# Zea mays ZEAMMB73_Zm00001d007824 60S ribosomal protein L4-1

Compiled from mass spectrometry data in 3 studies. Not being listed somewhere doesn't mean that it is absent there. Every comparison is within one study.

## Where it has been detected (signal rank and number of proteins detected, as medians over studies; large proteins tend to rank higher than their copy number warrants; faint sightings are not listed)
  embryo | #420 of 1700 (1 study)
  callus | #780 of 1100 (1 study)

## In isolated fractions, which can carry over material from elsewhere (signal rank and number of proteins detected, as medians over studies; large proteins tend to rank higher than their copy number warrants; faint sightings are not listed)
  leaf, depleted of abundant proteins | #150 of 2100 (1 study)
  root, soluble fraction | #120 of 1100 (1 study)